Proteome of developing xylem from wild-type hybrid poplar stems (rows 1–426 of 1707)

Developing xylem was scraped from the debarked middle section of stems of 5-month-old greenhouse-grown hybrid poplar (Populus alba × P. grandidentata, clone P39). This tissue is actively building thick, lignified secondary cell walls. Proteins were digested with trypsin, measured by label-free data-independent acquisition and matched against the white poplar proteome.

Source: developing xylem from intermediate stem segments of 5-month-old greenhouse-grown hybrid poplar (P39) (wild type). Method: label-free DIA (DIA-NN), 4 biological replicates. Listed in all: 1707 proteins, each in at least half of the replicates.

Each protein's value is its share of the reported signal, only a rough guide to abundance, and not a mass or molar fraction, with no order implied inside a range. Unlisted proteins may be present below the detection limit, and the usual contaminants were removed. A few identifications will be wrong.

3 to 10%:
gene	name
D5086_0000053870	Sucrose synthase

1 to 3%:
gene	name
D5086_0000011440	HBS1-like protein
D5086_0000016340	Actin
D5086_0000016530	UDP-glucuronate decarboxylase
D5086_0000035290	Carbohydrate kinase PfkB domain-containing protein
D5086_0000058980	Adenosylhomocysteinase
D5086_0000082250	Tubulin alpha chain
D5086_0000087430	Isoflavone reductase family protein
D5086_0000106270	Serine hydroxymethyltransferase
D5086_0000108530	Tubulin beta chain
D5086_0000123380	Glyceraldehyde-3-phosphate dehydrogenase
D5086_0000170570	5-methyltetrahydropteroyltriglutamate--homocysteine S-methyltransferase
D5086_0000205340	Tubulin alpha chain
D5086_0000237880	Caffeic acid O-methyltransferase
D5086_0000293640	S-adenosylmethionine synthase
D5086_0000314370	5-methyltetrahydropteroyltriglutamate--homocysteine S-methyltransferase

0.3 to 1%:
gene	protein name
D5086_0000003390	Alcohol dehydrogenase
D5086_0000011800	Adenosine kinase
D5086_0000018980	HMA domain-containing protein
D5086_0000022520	Water stress and hypersensitive response domain-containing protein
D5086_0000043610	S-adenosylmethionine synthase
D5086_0000047380	transketolase
D5086_0000054920	S-adenosylmethionine synthase
D5086_0000080290	fructose-bisphosphate aldolase
D5086_0000080530	Malic enzyme
D5086_0000098780	transaldolase
D5086_0000106260	Adenosylhomocysteinase
D5086_0000107110	Uncharacterized protein
D5086_0000113190	Methylenetetrahydrofolate reductase
D5086_0000118300	Sucrose synthase
D5086_0000132880	Cinnamyl alcohol dehydrogenase
D5086_0000133260	Caffeoyl-CoA 3-O-methyltransferase
D5086_0000140750	UDP-glucose 6-dehydrogenase
D5086_0000158330	ATP citrate synthase
D5086_0000183230	14-3-3 domain-containing protein
D5086_0000187940	UTP--glucose-1-phosphate uridylyltransferase
D5086_0000193270	Elongation factor 1-gamma 2-like
D5086_0000225160	Tubulin beta chain
D5086_0000225260	HSP90
D5086_0000265680	Malate dehydrogenase
D5086_0000268230	5-methyltetrahydropteroyltriglutamate--homocysteine S-methyltransferase
D5086_0000284390	ATP-dependent RNA helicase
D5086_0000290230	Phospholipase D
D5086_0000294920	Phosphoglycerate kinase
D5086_0000309760	Coatomer subunit alpha
D5086_0000314740	Elongation factor 2 family protein
D5086_0000317450	Cell division cycle protein 48-like
PFP-ALPHA	Pyrophosphate--fructose 6-phosphate 1-phosphotransferase subunit alpha

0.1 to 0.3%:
gene	protein name
D5086_0000001070	Major latex allergen Hev b 5-like
D5086_0000002210	NADP-dependent oxidoreductase domain-containing protein
D5086_0000002640	Protein disulfide-isomerase
D5086_0000003020	UDP-sugar pyrophosphorylase
D5086_0000003920	Ribosomal protein 1
D5086_0000005390	Obg-like ATPase 1
D5086_0000011790	Phenylalanine ammonia-lyase
D5086_0000013790	Importin N-terminal domain-containing protein
D5086_0000014300	glutamate synthase (NADH)
D5086_0000016260	Triosephosphate isomerase family protein
D5086_0000016410	Uncharacterized protein
D5086_0000017480	Elongation factor 1-alpha
D5086_0000017710	Chorismate synthase
D5086_0000017970	Adenosine kinase
D5086_0000020110	D-3-phosphoglycerate dehydrogenase
D5086_0000026140	40S ribosomal protein S3
D5086_0000026300	Coatomer subunit alpha
D5086_0000027330	Endopeptidase Clp family protein
D5086_0000029390	shikimate dehydrogenase (NADP(+))
D5086_0000030350	Patellin-3
D5086_0000032140	UTP--glucose-1-phosphate uridylyltransferase
D5086_0000032160	Isocitrate dehydrogenase
D5086_0000033770	Coatomer subunit beta'
D5086_0000035680	40S ribosomal protein S4
D5086_0000039950	Cold-shock DNA-binding family protein
D5086_0000040110	Peptidyl-prolyl cis-trans isomerase
D5086_0000043490	ADP-ribosylation factor
D5086_0000047850	T-complex protein 1 subunit alpha
D5086_0000050280	26S proteasome AAA-ATPase subunit family protein
D5086_0000054330	Elongation factor 1-alpha
D5086_0000055450	Pyruvate kinase
D5086_0000055510	phosphopyruvate hydratase
D5086_0000055660	Monodehydroascorbate reductase
D5086_0000055800	phosphoglycerate mutase (2,3-diphosphoglycerate-independent)
D5086_0000058970	Serine hydroxymethyltransferase
D5086_0000061410	Fructose-bisphosphate aldolase
D5086_0000062450	Annexin
D5086_0000065610	26S proteasome non-ATPase regulatory subunit 2 homolog
D5086_0000066750	peptidylprolyl isomerase
D5086_0000067110	26S proteasome regulatory subunit 4-like A
D5086_0000069500	GTP-binding nuclear protein
D5086_0000070870	Phospho-2-dehydro-3-deoxyheptonate aldolase
D5086_0000070900	14-3-3 protein 32kDa endonuclease
D5086_0000073020	40S ribosomal protein S14
D5086_0000073190	T-complex protein 1 subunit gamma
D5086_0000075020	Glutamine synthetase
D5086_0000080330	Villin-4-like
D5086_0000080820	Glutaredoxin-dependent peroxiredoxin
D5086_0000080920	Aspartate aminotransferase
D5086_0000086400	Tubulin beta chain
D5086_0000090490	Villin-3-like isoform X2
D5086_0000091480	aspartate--tRNA ligase
D5086_0000092450	WEB family protein
D5086_0000094980	Elongation factor 1-beta 2-like
D5086_0000096060	4-coumarate:CoA ligase
D5086_0000099810	Chaperonin CPN60-2, mitochondrial-like isoform X1
D5086_0000100580	Quinate O-hydroxycinnamoyltransferase/shikimate O-hydroxycinnamoyltransferase
D5086_0000105000	UDP-glucose 6-dehydrogenase
D5086_0000107560	Polyadenylate-binding protein
D5086_0000107770	D-3-phosphoglycerate dehydrogenase
D5086_0000110400	Phosphoglycerate kinase
D5086_0000112750	14-3-3-like protein A
D5086_0000113270	Guanosine nucleotide diphosphate dissociation inhibitor
D5086_0000114940	Ribosomal protein S13
D5086_0000118820	CCT-theta
D5086_0000121790	Importin subunit alpha
D5086_0000128500	CCT-beta
D5086_0000132030	Tubulin alpha chain
D5086_0000136800	Aminomethyltransferase
D5086_0000137360	Importin-5-like
D5086_0000137380	Tubulin alpha chain
D5086_0000138290	Coatomer subunit beta
D5086_0000141650	tripeptidyl-peptidase II
D5086_0000142830	Fasciclin-like AGP 15 family protein
D5086_0000143030	Coatomer subunit delta
D5086_0000143770	Transcriptional regulator ATRX-like
D5086_0000147300	phosphoglucomutase (alpha-D-glucose-1,6-bisphosphate-dependent)
D5086_0000147990	Aspartyl protease family protein
D5086_0000151850	Dehydrin 1
D5086_0000152570	Peptidyl-prolyl cis-trans isomerase
D5086_0000153240	Thioredoxin h family protein
D5086_0000156110	Ubiquitin-like domain-containing protein
D5086_0000168040	UDP-glucose 4,6-dehydratase
D5086_0000168720	E1 ubiquitin-activating enzyme
D5086_0000168960	Clathrin heavy chain
D5086_0000174340	Ribonuclease
D5086_0000175690	RmlD-like substrate binding domain-containing protein
D5086_0000183200	T-complex protein 1 subunit zeta
D5086_0000184620	60S ribosomal protein L8-3
D5086_0000184990	3-dehydroquinate synthase domain-containing protein
D5086_0000185260	Aconitate hydratase
D5086_0000185870	Phosphoserine aminotransferase
D5086_0000186160	6-phosphogluconate dehydrogenase, decarboxylating
D5086_0000187960	Isocitrate dehydrogenase
D5086_0000188860	Pyruvate kinase
D5086_0000190340	26S proteasome subunit 7 family protein
D5086_0000191020	Aminopeptidase
D5086_0000191120	Eukaryotic initiation factor 4A-9-like
D5086_0000191420	Glycine cleavage system P protein
D5086_0000196200	Serine hydroxymethyltransferase
D5086_0000196660	14-3-3-like family protein
D5086_0000197080	Phospho-2-dehydro-3-deoxyheptonate aldolase
D5086_0000198780	Tubulin alpha chain
D5086_0000200120	Putative fructokinase-1
D5086_0000201420	HSP80 family protein
D5086_0000202870	T-complex protein 1 subunit eta
D5086_0000205560	Pyruvate kinase
D5086_0000214840	Eukaryotic translation initiation factor 5A
D5086_0000217240	L-ascorbate peroxidase
D5086_0000220030	Malate dehydrogenase
D5086_0000220520	Transducin family protein
D5086_0000226320	EF-hand domain-containing protein
D5086_0000226460	Stress inducible family protein
D5086_0000228780	5-methyltetrahydropteroyltriglutamate--homocysteine S-methyltransferase
D5086_0000233940	Myosin-9-like
D5086_0000234720	T-complex protein 1 subunit delta
D5086_0000235050	Cupin type-1 domain-containing protein
D5086_0000240450	14-3-3 protein
D5086_0000242400	60S ribosomal protein L13
D5086_0000250670	lactoylglutathione lyase
D5086_0000251450	Coatomer subunit gamma
D5086_0000252320	ATP synthase subunit beta
D5086_0000252390	Fructose-bisphosphate aldolase
D5086_0000253020	Serine/threonine-protein phosphatase 2A 65 kDa regulatory subunit A beta isoform-like
D5086_0000265230	Enoyl reductase (ER) domain-containing protein
D5086_0000266890	T-complex protein 1 subunit epsilon
D5086_0000274360	Annexin
D5086_0000274640	Bifunctional aspartate aminotransferase and glutamate/aspartate-prephenate aminotransferase-like
D5086_0000287650	3-phosphoshikimate 1-carboxyvinyltransferase
D5086_0000296910	phosphoenolpyruvate carboxylase
D5086_0000297480	C2 domain-containing protein
D5086_0000299840	40S ribosomal protein S5-like
D5086_0000303720	Major latex allergen Hev b 5-like
D5086_0000306340	Mitochondrial aldehyde dehydrogenase family protein
D5086_0000307990	Translation elongation factor EF1B beta/delta subunit guanine nucleotide exchange domain-containing protein
D5086_0000308220	Glyceraldehyde-3-phosphate dehydrogenase
D5086_0000311930	V-type proton ATPase catalytic subunit A
D5086_0000312130	Pyruvate kinase
D5086_0000316970	Large ribosomal subunit protein uL4 C-terminal domain-containing protein
D5086_0000319790	Heat shock 70 kDa protein 15-like
D5086_0000320200	Guanine nucleotide-binding protein subunit beta-like protein
D5086_0000324190	Large ribosomal subunit protein uL6 alpha-beta domain-containing protein
PFP-BETA	Pyrophosphate--fructose 6-phosphate 1-phosphotransferase subunit beta

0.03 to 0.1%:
gene	description
D5086_0000001660	Dienelactone hydrolase domain-containing protein
D5086_0000002060	Putative importin-7-like isoform X1
D5086_0000002660	L-ascorbate peroxidase
D5086_0000004290	Co-chaperone protein p23
D5086_0000004450	Ribose-phosphate pyrophosphokinase 4 family protein
D5086_0000009030	40S ribosomal protein S12
D5086_0000009640	LIM domain protein WLIM2a
D5086_0000010630	40S ribosomal protein S15a-1 isoform X1
D5086_0000010810	Transport protein Sec24
D5086_0000011280	Putative 40S ribosomal protein s12
D5086_0000012080	Carboxypeptidase
D5086_0000012720	Plectin/eS10 N-terminal domain-containing protein
D5086_0000014990	Succinate--CoA ligase
D5086_0000016690	oxoglutarate dehydrogenase (succinyl-transferring)
D5086_0000016940	Dehydroascorbate reductase
D5086_0000017490	Tr-type G domain-containing protein
D5086_0000019390	Pentatricopeptide repeat-containing protein
D5086_0000020920	Hyaluronan/mRNA-binding protein domain-containing protein
D5086_0000022020	40S ribosomal protein S26
D5086_0000024180	Coatomer subunit zeta
D5086_0000024240	Acetyltransferase component of pyruvate dehydrogenase complex
D5086_0000025690	Proliferating cell nuclear antigen
D5086_0000025760	Tubulin beta chain
D5086_0000027160	Protein SPIRAL1-like 3
D5086_0000027840	Malic enzyme
D5086_0000029210	carbamoyl-phosphate synthase (glutamine-hydrolyzing)
D5086_0000030290	Ribosomal protein L15
D5086_0000030340	Patellin-3-like
D5086_0000031460	14-3-3-like family protein
D5086_0000031990	Histidine kinase/HSP90-like ATPase domain-containing protein
D5086_0000032170	Glutamate decarboxylase
D5086_0000032560	Nascent polypeptide-associated complex subunit beta
D5086_0000033730	Heat shock protein 70
D5086_0000036590	Tropinone reductase-like protein
D5086_0000038430	Ras-related protein RABA2a
D5086_0000039450	Vacuolar proton pump subunit B
D5086_0000040170	Triosephosphate isomerase, chloroplastic-like
D5086_0000043010	Putative beta-D-xylosidase 2
D5086_0000043800	proline--tRNA ligase
D5086_0000044820	Importin-alpha re-exporter family protein
D5086_0000046390	Phosphomannomutase
D5086_0000046430	Malic enzyme
D5086_0000047080	Fasciclin-like arabinogalactan protein 10
D5086_0000048650	NAD(P)H dehydrogenase (quinone)
D5086_0000049860	Eukaryotic translation initiation factor 3 subunit A
D5086_0000050090	60S ribosomal protein L18
D5086_0000054160	Large ribosomal subunit protein uL4 C-terminal domain-containing protein
D5086_0000055310	DEAD box RNA helicase
D5086_0000056670	Proliferation-associated protein 2G4-like
D5086_0000058510	26S proteasome non-ATPase regulatory subunit 1 homolog
D5086_0000058780	methionine--tRNA ligase
D5086_0000059810	Ribosomal protein L17-like protein
D5086_0000060950	Thioredoxin reductase
D5086_0000061370	Lysine--tRNA ligase
D5086_0000062850	Alpha-1,3-glucosyltransferase
D5086_0000064720	26S proteasome regulatory subunit family protein
D5086_0000065090	ENOYL-ACP REDUCTASE 1 family protein
D5086_0000066820	60S ribosomal protein L32-1
D5086_0000067140	Chaperonin CPN60-2 family protein
D5086_0000067310	S-(hydroxymethyl)glutathione dehydrogenase
D5086_0000071320	oligopeptidase A
D5086_0000073780	Putative carboxylesterase 12
D5086_0000074020	Putative N-acetyl-gamma-glutamyl-phosphate reductase, chloroplastic isoform X2
D5086_0000074430	Aspartic proteinase-like
D5086_0000078730	NAD-dependent epimerase/dehydratase family protein
D5086_0000079010	Cysteine synthase
D5086_0000079260	Superoxide dismutase
D5086_0000080880	Peroxisomal fatty acid beta-oxidation multifunctional protein AIM1 isoform X2
D5086_0000081710	pyruvate decarboxylase
D5086_0000082170	60S ribosomal protein L11
D5086_0000085670	Protein transport protein SEC23
D5086_0000085970	Eukaryotic translation initiation factor 3 subunit C
D5086_0000087150	AAA+ ATPase domain-containing protein
D5086_0000087610	NECAP PHear domain-containing protein
D5086_0000087710	glutamate--tRNA ligase
D5086_0000088700	Calmodulin-related protein
D5086_0000090210	S-formylglutathione hydrolase
D5086_0000091170	Uncharacterized protein
D5086_0000095870	NAC-A/B domain-containing protein
D5086_0000096680	60S ribosomal protein L10-like isoform X2
D5086_0000096830	CBS domain-containing protein CBSX3, mitochondrial-like
D5086_0000097410	Nucleosome assembly protein-like isoform X2
D5086_0000098720	40S ribosomal protein S27
D5086_0000098820	glycine--tRNA ligase
D5086_0000100380	Cinnamoyl-CoA reductase
D5086_0000104130	isoleucine--tRNA ligase
D5086_0000104680	60S ribosomal protein L7a
D5086_0000105020	40S ribosomal protein S19
D5086_0000106700	60S ribosomal protein L13a-2
D5086_0000107510	Caffeoyl-CoA O-methyltransferase
D5086_0000107520	Ribosomal protein S16
D5086_0000109100	Ran-binding protein 1-like a-like
D5086_0000109290	E1 ubiquitin-activating enzyme
D5086_0000110440	Glyceraldehyde-3-phosphate dehydrogenase
D5086_0000111370	Eukaryotic translation initiation factor 2 subunit alpha-like
D5086_0000112550	40S ribosomal protein S7
D5086_0000112840	allene-oxide cyclase
D5086_0000114570	Coatomer subunit delta
D5086_0000114920	40S ribosomal protein S20
D5086_0000115030	phosphopyruvate hydratase
D5086_0000116720	Elongation factor 1-gamma-like
D5086_0000120310	Aspartic protease family protein
D5086_0000120810	DNA-damage-repair/toleration protein DRT102
D5086_0000121400	Alanine--tRNA ligase
D5086_0000121410	serine--tRNA ligase
D5086_0000123410	PCI domain-containing protein
D5086_0000123630	MA3 domain-containing family protein
D5086_0000131210	Pyruvate dehydrogenase E1 component subunit alpha
D5086_0000132800	S-methyl-5-thioribose kinase
D5086_0000134520	Adenylyl cyclase-associated protein
D5086_0000134830	Diaminopimelate decarboxylase 2, chloroplastic-like
D5086_0000135600	Triosephosphate isomerase, chloroplastic-like
D5086_0000135660	Peptidyl-prolyl cis-trans isomerase
D5086_0000135780	Glycine-rich protein 2-like
D5086_0000137180	Serine/threonine-protein phosphatase
D5086_0000140470	Coatomer subunit beta
D5086_0000143960	ATP citrate synthase
D5086_0000144410	Calreticulin
D5086_0000144520	Importin subunit alpha
D5086_0000146210	Stem-specific protein TSJT1
D5086_0000146420	Dienelactone hydrolase family protein
D5086_0000147850	Uridine 5'-monophosphate synthase
D5086_0000148290	Tr-type G domain-containing protein
D5086_0000149850	histidine--tRNA ligase
D5086_0000150260	DUF3700 domain-containing protein
D5086_0000150340	Pyruvate kinase
D5086_0000151170	Xylem cysteine peptidase 2A
D5086_0000152510	Histidine kinase/HSP90-like ATPase domain-containing protein
D5086_0000154370	30S ribosomal protein S19, chloroplastic
D5086_0000155990	Oxidoreductase family protein
D5086_0000156030	Co-chaperone protein p23
D5086_0000156250	40S ribosomal protein S18
D5086_0000157940	Dihydrolipoyl dehydrogenase
D5086_0000160800	ATP synthase subunit alpha, mitochondrial
D5086_0000161740	UDP-N-acetylglucosamine pyrophosphorylase family protein
D5086_0000162390	GTP-binding family protein
D5086_0000165720	GDP-mannose 4,6-dehydratase
D5086_0000167610	Malate dehydrogenase
D5086_0000169440	Tubulin beta chain
D5086_0000171490	thioredoxin-dependent peroxiredoxin
D5086_0000174020	Small ribosomal subunit protein uS2
D5086_0000174880	Puromycin-sensitive aminopeptidase-like isoform X1
D5086_0000189760	40S ribosomal protein S9-2-like
D5086_0000190370	Brefeldin A-inhibited guanine nucleotide-exchange protein 5
D5086_0000191920	Profilin
D5086_0000193010	Cullin-associated NEDD8-dissociated protein 1 isoform X1
D5086_0000193240	leucine--tRNA ligase
D5086_0000195350	Ketol-acid reductoisomerase
D5086_0000196640	Glucose-6-phosphate isomerase
D5086_0000197030	14-3-3 domain-containing protein
D5086_0000199250	formate--tetrahydrofolate ligase
D5086_0000205500	RuBisCO large subunit-binding protein subunit beta, chloroplastic
D5086_0000207750	26S proteasome subunit 7 family protein
D5086_0000210080	60S ribosomal protein L7-4-like
D5086_0000210490	Biotin carboxylase
D5086_0000211380	Tubulin beta chain
D5086_0000211630	Beta-adaptin-like protein
D5086_0000212090	6-phosphogluconate dehydrogenase, decarboxylating
D5086_0000217350	Protein disulfide-isomerase
D5086_0000217710	RuBisCO large subunit-binding protein subunit alpha
D5086_0000220400	40S ribosomal protein S8
D5086_0000222330	dihydrolipoyllysine-residue succinyltransferase
D5086_0000222840	Elongation factor 1-gamma
D5086_0000223610	Ubiquitin thioesterase OTU
D5086_0000229010	CCT-theta
D5086_0000232240	Glutaredoxin
D5086_0000232250	Isocitrate dehydrogenase
D5086_0000232730	AB hydrolase-1 domain-containing protein
D5086_0000232910	Translationally controlled tumor-like family protein
D5086_0000236320	pyruvate decarboxylase
D5086_0000236920	Uridine kinase
D5086_0000240430	phosphoenolpyruvate carboxylase
D5086_0000240490	Ubiquitin-conjugating enzyme E2 35-like
D5086_0000242570	protein-synthesizing GTPase
D5086_0000244000	Ankyrin repeat domain-containing protein 2-like
D5086_0000245040	60S ribosomal protein L30
D5086_0000246380	Peptidase M20 dimerisation domain-containing protein
D5086_0000250530	Succinate--CoA ligase
D5086_0000251330	Glycine-rich RNA-binding protein-like
D5086_0000255850	Pyruvate dehydrogenase E1 component subunit beta
D5086_0000256200	transaldolase
D5086_0000257690	Thioredoxin domain-containing protein
D5086_0000261130	Villin-3-like isoform X1
D5086_0000261250	40S ribosomal protein S2
D5086_0000263030	aspartate-semialdehyde dehydrogenase
D5086_0000263690	AAA+ ATPase domain-containing protein
D5086_0000263840	threonine--tRNA ligase
D5086_0000264750	Small ribosomal subunit protein eS1
D5086_0000267210	Glyoxalase I-like family protein
D5086_0000268650	Uncharacterized protein
D5086_0000269780	Putative voltage-gated potassium channel subunit beta
D5086_0000269800	3-ketoacyl-CoA thiolase 2, peroxisomal
D5086_0000270670	Cinnamyl alcohol dehydrogenase 2
D5086_0000274020	40S ribosomal protein S6
D5086_0000275240	Fasciclin-like AGP 15 family protein
D5086_0000276480	MalT-like TPR region domain-containing protein
D5086_0000277890	3-oxo-Delta(4,5)-steroid 5-beta-reductase-like
D5086_0000277900	3-oxo-Delta(4,5)-steroid 5-beta-reductase-like
D5086_0000278060	adenine phosphoribosyltransferase
D5086_0000281830	60S ribosomal protein L12
D5086_0000284080	Coatomer subunit epsilon
D5086_0000285940	Catalase
D5086_0000286640	UMP-CMP kinase
D5086_0000286960	Nucleoside diphosphate kinase
D5086_0000287640	transketolase
D5086_0000290440	Profilin
D5086_0000291290	Aconitate hydratase
D5086_0000292010	NAD(P)H dehydrogenase (quinone)
D5086_0000294090	Nodulin-related protein 1
D5086_0000295190	Latex abundant family protein
D5086_0000295720	Alpha-soluble NSF attachment protein 2-like
D5086_0000296190	Clathrin heavy chain
D5086_0000296560	60S acidic ribosomal protein P0
D5086_0000296630	Eukaryotic translation initiation factor 3 subunit F
D5086_0000300910	Eukaryotic translation initiation factor 5A
D5086_0000304500	Glutamine synthetase
D5086_0000304840	Glutamate decarboxylase
D5086_0000306280	S-adenosylmethionine synthase
D5086_0000308080	adenylate kinase
D5086_0000309460	Aldehyde dehydrogenase family 2 member B4, mitochondrial-like
D5086_0000311610	D-3-phosphoglycerate dehydrogenase
D5086_0000314250	UDP-D-apiose/UDP-D-xylose synthase 2-like
D5086_0000314750	Elongation factor 2
D5086_0000315000	Calcium-binding EF hand family protein
D5086_0000315420	Actin-depolymerizing factor 2-like
D5086_0000315470	UDP-glucuronate decarboxylase
D5086_0000316920	In2-1 family protein
D5086_0000317000	L-ascorbate peroxidase
D5086_0000317270	Fasciclin-like AGP 11
D5086_0000321200	phosphoglucomutase (alpha-D-glucose-1,6-bisphosphate-dependent)
D5086_0000322670	RAN GTPase-activating protein 2 isoform X1
D5086_0000327910	phosphoglycerate mutase (2,3-diphosphoglycerate-independent)
D5086_0000328740	Eukaryotic translation initiation factor 3 subunit D
D5086_0000329090	Clathrin light chain
PFK	ATP-dependent 6-phosphofructokinase

Sucrose synthase is the top protein, in line with the large flux of sucrose into cell wall polymers. The methyl cycle that supplies lignin methylation ranks high: methionine synthase, adenosylhomocysteinase and S-adenosylmethionine synthase appear alongside caffeic acid O-methyltransferase, caffeoyl-CoA O-methyltransferase and cinnamyl alcohol dehydrogenase. UDP-glucose dehydrogenase and UDP-glucuronate decarboxylase, which make precursors for xylan, are also prominent.